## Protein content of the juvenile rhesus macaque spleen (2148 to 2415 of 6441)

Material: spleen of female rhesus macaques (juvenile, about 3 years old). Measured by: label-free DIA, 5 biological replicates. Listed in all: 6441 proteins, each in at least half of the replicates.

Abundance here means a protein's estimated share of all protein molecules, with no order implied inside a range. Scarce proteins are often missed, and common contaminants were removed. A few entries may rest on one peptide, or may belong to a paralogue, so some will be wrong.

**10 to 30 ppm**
gene_or_accession	accession	protein
A0A1D5Q1W7	A0A1D5Q1W7	
A0A1D5Q3S8	A0A1D5Q3S8	
A0A1D5Q3T2	A0A1D5Q3T2	
A0A1D5Q4F9	A0A1D5Q4F9	
A0A1D5Q4K0	A0A1D5Q4K0	
A0A1D5Q4P4	A0A1D5Q4P4	
A0A1D5Q6N8	A0A1D5Q6N8	
A0A1D5Q8L9	A0A1D5Q8L9	
A0A1D5Q8Z6	A0A1D5Q8Z6	
A0A1D5Q943	A0A1D5Q943	
A0A1D5Q9F0	A0A1D5Q9F0	
A0A1D5Q9I3	A0A1D5Q9I3	
A0A1D5QA12	A0A1D5QA12	
A0A1D5QAI4	A0A1D5QAI4	
A0A1D5QDQ9	A0A1D5QDQ9	
A0A1D5QEH5	A0A1D5QEH5	
A0A1D5QEL7	A0A1D5QEL7	
A0A1D5QGA4	A0A1D5QGA4	
A0A1D5QGA5	A0A1D5QGA5	
A0A1D5QRL7	A0A1D5QRL7	
A0A1D5QSP8	A0A1D5QSP8	
A0A1D5QUD4	A0A1D5QUD4	
A0A1D5QXF3	A0A1D5QXF3	
A0A1D5QZ44	A0A1D5QZ44	
A0A1D5QZR3	A0A1D5QZR3	
A0A1D5R120	A0A1D5R120	
A0A1D5R1D9	A0A1D5R1D9	
A0A1D5R4I9	A0A1D5R4I9	
A0A1D5R4U3	A0A1D5R4U3	
A0A1D5R6T2	A0A1D5R6T2	
A0A1D5R7B1	A0A1D5R7B1	
A0A1D5R8H1	A0A1D5R8H1	
A0A1D5R8S9	A0A1D5R8S9	
A0A1D5R913	A0A1D5R913	
A0A1D5R9F9	A0A1D5R9F9	
A0A1D5RAI3	A0A1D5RAI3	
A0A1D5RAN7	A0A1D5RAN7	
A0A1D5RAY5	A0A1D5RAY5	
A0A1D5RBJ0	A0A1D5RBJ0	
A0A1D5RBX7	A0A1D5RBX7	
A0A1D5REJ0	A0A1D5REJ0	
A0A1D5RFU5	A0A1D5RFU5	
A0A1D5RHL4	A0A1D5RHL4	
A0A1D5RIY4	A0A1D5RIY4	
A0A1D5RJM5	A0A1D5RJM5	
A8CZ27	A8CZ27	Coagulation factor IX
ABHD16A	F6QWX1	Phosphatidylserine lipase ABHD16A
ACADSB	F6Z097	Short/branched chain specific acyl-CoA dehydrogenase, mitochondrial
ACSL1	G7MSE1	Long-chain-fatty-acid--CoA ligase
ACSS1	H9G0U1	Acetyl-coenzyme A synthetase
ACTA1	H9FLM8	Actin, alpha skeletal muscle
ACTR1B	A0A1D5Q1K4	Actin related protein 1B
ADD3	H9EUT6	Gamma-adducin isoform b
ADPGK	H9FCA4	ADP-dependent glucokinase
APOC1B	H9FNA4	Apolipoprotein C-I, basic form
APOC2	G7NMB2	Apolipoprotein C-II
ARHGAP35	A0A1D5QQ64	Rho GTPase-activating protein 35
ARL2	H9ESA6	ADP-ribosylation factor-like protein 2
ATG3	F7D7B0	Ubiquitin-like-conjugating enzyme ATG3
ATP2B4	F7HU61	Calcium-transporting ATPase
ATP6V1C1	F6QMH5	V-type proton ATPase subunit C
BCAT2	F6ZG30	Branched-chain-amino-acid aminotransferase
BICD2	F6QN54	BICD cargo adaptor 2
C7orf44	H9FX09	Cytochrome c oxidase assembly factor 1 homolog
CAB39L	F6ZM32	Calcium binding protein 39 like
CAMK2G	A0A1D5RJS6	calcium/calmodulin-dependent protein kinase
CAPRIN1	H9ELV0	Caprin-1 isoform 2
CBX5	F7C841	Chromobox 5
CCAR1	F6TNW6	Cell division cycle and apoptosis regulator protein 1
CCDC93	A0A1D5Q7M7	Coiled-coil domain-containing protein 93
CD1C	H9ZF51	T-cell surface glycoprotein CD1c
CDA	G7MHE0	Cytidine deaminase
CDKN1B	A0A1D5RC88	Cyclin-dependent kinase inhibitor 1B
CFDP1	A0A1D5QYZ3	Craniofacial development protein 1
CFH-L	S4UE99	Complement factor H-like protein
CHID1	F6QEW6	Chitinase domain-containing protein 1
CNOT1	F7GNE7	CCR4-NOT transcription complex subunit 1
CNRIP1	F7G8D9	CB1 cannabinoid receptor-interacting protein 1
COMMD2	F6XXB1	COMM domain containing 2
COPS5	F7H142	COP9 signalosome complex subunit 5
COPS7A	F6X4K2	COP9 signalosome complex subunit 7a
COQ9	H9F383	Ubiquinone biosynthesis protein
COX8A	F6T9S8	Cytochrome c oxidase subunit 8
CPT1A	F7GJ40	Carnitine O-palmitoyltransferase 1, liver isoform
CST7	F6W1P2	Cystatin-F
CSTF2T	F7G3K9	Cleavage stimulation factor subunit 2 tau variant
CUL4B	F7FCH9	Cullin-4B
DAG1	F6RU72	Dystroglycan 1
DCK	F6WR63	Deoxycytidine kinase
DDX19A	F6RXY4	RNA helicase
DRG1	F6TF39	Developmentally-regulated GTP-binding protein 1
DRG2	F7EJ47	Developmentally-regulated GTP-binding protein 2
ECHDC1	F7GUC9	Ethylmalonyl-CoA decarboxylase
EGK_00555	F7GY61	ADP-ribosylhydrolase ARH3
EGK_01830	G7MF07	Complement factor H
EGK_02462	G7N4Z1	Endoplasmic reticulum-Golgi intermediate compartment protein
EGK_02716	G7N332	5'-3' exoribonuclease
EGK_04526	G7N8A5	PDZ GRASP-type domain-containing protein
EGK_05234	G7N9V0	Cytochrome P450 family 1 subfamily B member 1
EGK_05989	G7NC77	Dr1-associated corepressor
EGK_06115	G7NCU2	Neuroblast differentiation-associated protein AHNAK
EGK_09033	G7NGZ7	Transmembrane channel-like protein
EGK_09812	G7NKX1	Basigin
EGK_09993	G7NML3	Protein FAM31C
EGK_10515	G7NMT4	Tubulin-folding cofactor B
EGK_10649	G7NLJ0	Transforming growth factor beta
EGK_13952	G7MLX3	Frizzled-1
EGK_14912	G7MPC3	Tubulin-specific chaperone C
EGK_16258	G7MSC8	Aspartylglucosaminidase
EGK_18575	G7MWG8	Eukaryotic translation initiation factor 5
EGK_18624	G7MWV8	Ig-like domain-containing protein
EGK_19207	G7MZY7	NudC domain-containing protein 1
EIF3M	G7NDN3	Eukaryotic translation initiation factor 3 subunit M
ENAH	A0A1D5RDQ7	Protein enabled homolog
ENOPH1	H9EN79	Enolase-phosphatase E1
ENSA	A0A1D5QWW1	Alpha-endosulfine
F6RZL6	F6RZL6	
F6S3T8	F6S3T8	
F6SCE9	F6SCE9	
F6SI61	F6SI61	
F6T624	F6T624	
F6TVW3	F6TVW3	
F6UG50	F6UG50	
F6V585	F6V585	
F6W8T6	F6W8T6	
F6XRL0	F6XRL0	
F7BZB2	F7BZB2	
F7FM98	F7FM98	
FAM105B	H9G1I7	OTU deubiquitinase with linear linkage specificity
FAM107B	F7GYX7	Family with sequence similarity 107 member B
FBXO7	H9EXE7	F-box only protein 7
FHL2	F6U4Q6	Four and a half LIM domains 2
FHL3	A0A1D5QLX7	Four and a half LIM domains protein 3
FOXK1	F6WXZ2	Forkhead box protein K1
G7MSK1	G7MSK1	
GALK2	F7A7E8	N-acetylgalactosamine kinase
GALT	F7HA02	Galactose-1-phosphate uridylyltransferase
GBE1	A0A1D5R8L3	1,4-alpha-glucan-branching enzyme
GCLC	F7EZ43	Glutamate--cysteine ligase
GET4	F7HLK7	Guided entry of tail-anchored proteins factor 4
GLRX5	F7HJB2	Glutaredoxin-related protein 5, mitochondrial
GMDS	F6W0W9	GDP-mannose 4,6 dehydratase
GMPS	A0A1D5RIJ5	GMP synthase [glutamine-hydrolyzing]
GPIbA	B8XNP4	Platelet glycoprotein Ib alpha chain
GRN	F7HAN1	Progranulin
GTF2B	F7HU28	Transcription initiation factor IIB
GUCY1B1	F7G5W3	Guanylate cyclase soluble subunit beta-1
GUK1	F7GHX7	Guanylate kinase
GUSB	H9FTK4	Beta-glucuronidase
HGS	F7EWU7	Hepatocyte growth factor-regulated tyrosine kinase substrate
HIBADH	F6W2R9	3-hydroxyisobutyrate dehydrogenase
HINT2	F7GRL0	Histidine triad nucleotide binding protein 2
HMBS	F6U3X9	Porphobilinogen deaminase
HTATIP2	G7NDR8	Protein HTATIP2
IDH3B	F6URC2	Isocitrate dehydrogenase [NAD] subunit, mitochondrial
IK	H9EPN6	IK cytokine
IQGAP2	F6U5V7	IQ motif containing GTPase activating protein 2
ITGA4	F6Z0X3	Integrin alpha-4
ITIH1	A0A1D5Q6N1	Inter-alpha-trypsin inhibitor heavy chain H1
IVD	A0A1D5Q8G6	Isovaleryl-CoA dehydrogenase, mitochondrial
KCNAB2	H9Z2J9	Voltage-gated potassium channel subunit beta-2
KMO	A0A1D5QS97	Kynurenine 3-monooxygenase
KMT2A	F7FZ57	Histone-lysine N-methyltransferase
KPNA1	A0A1D5QJL1	Importin subunit alpha
LEMD2	F7E2J4	LEM domain-containing protein 2
LOC100424620	A0A1D5QQ27	Survival Motor Neuron Gemin2-binding domain-containing protein
LOC100430373	A0A1D5QEC5	Peptidyl-prolyl cis-trans isomerase
LOC106999718	F7HQQ4	40S ribosomal protein S26
LOC711061	F6WQ76	All-trans-retinol dehydrogenase [NAD(+)] ADH7
LOC715687	A0A1D5Q3B0	Phosphoserine phosphatase
LSM12	A0A1D5QNK6	LSM12 homolog
MACF1	A0A1D5QD28	Microtubule actin crosslinking factor 1
Mamu-A4	A0A1G4P156	A4 protein
Mamu-DPB1	A3F8W2	MHC class II antigen
Mamu-DRB1	B3KYV0	MHC class II antigen
Mamu-I	A0A1G4P1D3	MHC class I protein
MAPKAPK2	A0A1D5QDZ0	non-specific serine/threonine protein kinase
MESD	G7MYN0	LRP chaperone MESD
MRPL46	F7GG54	Large ribosomal subunit protein mL46
MTDH	A0A1D5QDU1	Metadherin
NAA15	I0FGK4	N-alpha-acetyltransferase 15, NatA auxiliary subunit
NCEH1	F6PMM4	Neutral cholesterol ester hydrolase 1
NCK1	F7E0A3	Cytoplasmic protein
ND3	A0A088CEX5	NADH-ubiquinone oxidoreductase chain 3
NECAP2	F7G2X8	NECAP endocytosis associated 2
NHERF2	A0A1D5QB01	Na(+)/H(+) exchange regulatory cofactor NHE-RF
NHLRC2	A0A1D5QBG4	NHL repeat-containing protein 2
NMRAL1	H9FXL3	NmrA-like family domain-containing protein 1
NOP2	A0A1D5Q3S2	Nucleolar protein 1
NPLOC4	A0A1D5R7R2	Nuclear protein localization protein 4 homolog
NPTN	F6YT38	Neuroplastin
NRGN	F6THG0	Neurogranin
NSUN5	F7G8Y6	28S rRNA (cytosine-C(5))-methyltransferase
NT5C2	F7GXG1	Cytosolic purine 5'-nucleotidase
OARD1	G7MP92	ADP-ribose glycohydrolase OARD1
PARP3	F6ZFV9	Poly [ADP-ribose] polymerase
PDS5B	A0A1D5QBR0	PDS5 cohesin associated factor B
PHGDH	F7DRL6	D-3-phosphoglycerate dehydrogenase
PITHD1	F7CKL5	PITH domain-containing protein 1
PLAA	F6VW58	Phospholipase A-2-activating protein
PLBD2	H9F441	Phospholipase B-like
PLEKHF1	F6WEV7	Pleckstrin homology domain-containing family F member 1
PLXNB2	F7E8S5	Plexin-B2
PMM2	A0A1D5QBK6	Phosphomannomutase
POLR2D	F6V9J1	DNA-directed RNA polymerase II subunit RPB4
POLR2L	F7BMA6	DNA-directed RNA polymerases I, II, and III subunit RPABC5
PPIE	F6X005	Peptidyl-prolyl cis-trans isomerase E
PPM1A	A0A1D5QCM8	Protein phosphatase 1A
PPT1	A0A1D5QL55	Palmitoyl-protein thioesterase 1
PRC1	A0A1D5Q056	Protein regulator of cytokinesis 1
PRPF31	F6X6X6	U4/U6 small nuclear ribonucleoprotein Prp31
PRPF38A	H9EQH0	Pre-mRNA-splicing factor 38A
PSME3	A0A1D5QZ01	Proteasome activator complex subunit 3
PTER	A0A1D5QTI2	N-acetyltaurine hydrolase
PTGS1	A0A1D5Q8P3	Prostaglandin G/H synthase 1
PTPN11	H9FXT1	Tyrosine-protein phosphatase non-receptor type
PTPN23	H9FSM4	Tyrosine-protein phosphatase non-receptor type 23
RAB1A	A0A1D5QKW0	small monomeric GTPase
RAB27A	F6PJI4	small monomeric GTPase
RALB	A0A1D5R129	small monomeric GTPase
RANBP3	F7HI87	Ran-binding protein 3
RANGAP1	F6XVQ7	Ran GTPase-activating protein 1
RBM10	A0A1D5Q172	RNA binding motif protein 10
RBP1	F7A9X9	Retinol binding protein 1
RCSD1	A0A1D5R8U2	RCSD domain containing 1
RETSAT	F6R9J4	All-trans-retinol 13,14-reductase
RPS6KA1	F7H7W3	Ribosomal protein S6 kinase
RPS6KA3	A0A1D5QWW8	Ribosomal protein S6 kinase
SCAF4	A0A1D5Q668	SR-related CTD associated factor 4
SCAMP3	F6TUP0	Secretory carrier-associated membrane protein
SDF2L1	B9VV08	SDF2L1
SEC23IP	F7ELL6	SEC23-interacting protein
SHFL	F7FBR3	Shiftless antiviral inhibitor of ribosomal frameshifting
SKIC8	F7DDS1	Superkiller complex protein 8
SLC44A2	F6RT54	Choline transporter-like protein
SMARCA5	F6Q1Z2	SWI/SNF related, matrix associated, actin dependent regulator of chromatin, subfamily a, member 5
SNAP23	A0A1D5QYR9	Synaptosomal-associated protein
SNRNP40	F6SV59	U5 small nuclear ribonucleoprotein 40 kDa protein
SNTB2	H9FLV0	Beta-2-syntrophin
SNX18	F7BS38	Sorting nexin 18
SNX27	F7CIG2	Sorting nexin-27
SP140	A0A1D5QF58	SP140 nuclear body protein
SREK1	F7GRE7	Splicing regulatory glutamic acid and lysine rich protein 1
STAG1	A0A1D5QR54	Cohesin subunit SA
STK26	F7E7U8	Serine/threonine-protein kinase 26
SUSD2	H9H481	Sushi domain containing 2
TCIRG1	H9YVM7	V-type proton ATPase subunit a
THEM6	I2CUF3	Protein THEM6
THUMPD1	F6Z305	THUMP domain-containing protein 1
TIMM10	F7BG44	Mitochondrial import inner membrane translocase subunit
TMEM198	H9EU83	Transmembrane protein 198
TOMM40	H9F740	Mitochondrial import receptor subunit TOM40 homolog
TP53I11	F6T797	Tumor protein p53-inducible protein 11
TPD52	H9ERA6	Tumor protein D52 isoform 2
TSC22D4	H9G096	TSC22 domain family member 4
TUBB4A	A0A1D5QPK0	Tubulin beta chain
UCHL3	I0FMS4	Ubiquitin carboxyl-terminal hydrolase
UCHL5	F7AQA8	ubiquitinyl hydrolase 1
UMPS	F7H6L5	Uridine 5'-monophosphate synthase
VBP1	F6WUT9	Prefoldin subunit 3
VPS24	H9FVP5	Charged multivesicular body protein 3 isoform 1
VSIR	F7F6S6	Platelet receptor Gi24
WDR91	F7D8K6	WD repeat-containing protein 91
XPNPEP1	H9ZD83	Xaa-Pro aminopeptidase 1
YY1	A0A1D5R1Y3	YY1 transcription factor
ZC3H15	F7H9Q2	Zinc finger CCCH domain-containing protein 15
ZC3H18	A0A1D5QRE1	Zinc finger CCCH-type containing 18
ZNF22	F6VBL3	Zinc finger protein 22